Zymomonas mobilis ZMO0513 (Phosphoesterase PA-phosphatase related protein)

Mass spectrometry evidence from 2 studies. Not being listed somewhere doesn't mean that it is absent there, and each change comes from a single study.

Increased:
Zymomonas mobilis ZM4 cultures grown anaerobically; 0.1 M isobutanol vs untreated minimal medium: 1.7x (n=4)
Zymomonas mobilis ZM4 cultures grown anaerobically; 0.15 M isobutanol vs untreated minimal medium: 2.6x (n=4)

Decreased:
cell pellets of Zymomonas mobilis ZM4 expressing Caulobacter crescentus glycosyl hydrolase GH3; cellobiose-adapted growth vs glucose growth: 2.4x (n=3)